# Escherichia coli rlmA – 23S rRNA (guanine(745)-N(1))-methyltransferase

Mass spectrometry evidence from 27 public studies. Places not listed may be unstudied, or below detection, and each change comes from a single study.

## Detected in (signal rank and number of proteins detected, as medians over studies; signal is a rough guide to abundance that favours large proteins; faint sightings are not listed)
- cultured cells (Escherichia coli with Escherichia virus T7); rank 1000 of 2700 (1 study)
- cultured cells; rank 1300 of 2000 (20 studies, middle half 1100 to 1400)
- cultured cells (Escherichia coli with Escherichia phage hildybeyeler); rank 1400 of 2400 (1 study)
- biofilm; rank 1600 of 2400 (1 study)

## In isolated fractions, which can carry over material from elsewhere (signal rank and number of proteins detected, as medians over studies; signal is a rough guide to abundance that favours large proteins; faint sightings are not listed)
- cultured cells, 50S ribosomal subunits; rank 110 of 560 (1 study)

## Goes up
- aerobic vs anaerobic growth, wild type — Escherichia coli K-12 MG1655 cells grown in MOPS glucose minimal medium — 2.8-fold (n=3)
- tusA deletion vs wild type — Escherichia coli BW25113 cells grown anaerobically in LB with nitrate — 1.6-fold (n=3)
- mnmA deletion vs wild type — Escherichia coli BW25113 cells grown anaerobically in LB with nitrate — 1.5-fold (n=3)

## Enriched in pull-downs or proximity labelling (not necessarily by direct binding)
- DXPS pull-down vs blank control — pull-downs from Escherichia coli MG1655 lysate with His-tag immobilized DXPS — 2.2-fold (n=3, technical repeats)